**Bos taurus HMBS, Porphobilinogen deaminase [Q2KIN5]**

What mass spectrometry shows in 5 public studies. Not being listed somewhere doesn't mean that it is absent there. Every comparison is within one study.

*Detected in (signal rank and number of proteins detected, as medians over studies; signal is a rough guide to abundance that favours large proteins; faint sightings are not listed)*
• vitreous humor: #640 of 1200 (1 study)
• submandibular gland: #1300 of 3100 (1 study)
• kidney: #1900 of 5200 (1 study)
• MDBK cells: #1700 of 3100 (1 study)
• MDBK cells (Bos taurus with Caprine alphaherpesvirus 1): #1700 of 3100 (1 study)
• testis: #3000 of 4400 (1 study)